LOC100279923 (NADPH--cytochrome P450 reductase), Zea mays

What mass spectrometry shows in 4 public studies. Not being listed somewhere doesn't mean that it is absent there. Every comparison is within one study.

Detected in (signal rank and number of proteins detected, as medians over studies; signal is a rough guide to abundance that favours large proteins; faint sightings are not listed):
- root	rank 1400 of 3700 (2 studies, 1300 to 1400)
- root (Zea mays with Herbaspirillum seropedicae)	rank 730 of 1000 (1 study)
- leaf	rank 960 of 1500 (1 study)

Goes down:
- PEG osmotic stress vs control in tolerant line [leaves of popcorn maize seedlings of the osmotic-tolerant inbred line 1824-2]: 2-fold (n=3)
- PEG osmotic stress vs control in sensitive line [leaves of popcorn maize seedlings of the osmotic-sensitive inbred line 1877-3]: 1.5-fold (n=3)